# Drosophila melanogaster MIP25823p1 (Dmel\CG7320) [Q9VVP2]

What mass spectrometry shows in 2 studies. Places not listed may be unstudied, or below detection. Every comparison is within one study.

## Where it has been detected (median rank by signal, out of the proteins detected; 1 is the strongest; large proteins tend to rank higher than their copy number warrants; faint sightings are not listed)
prepupa: #1600 of 6900 (1 study)
larva: #1700 of 5100 (2 studies, 1600 to 1900)

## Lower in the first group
POLγ exonuclease-deficient mtDNA mutator vs tamas wild-type control, in fat body of third instar Drosophila melanogaster larvae: 2.1-fold (n=4)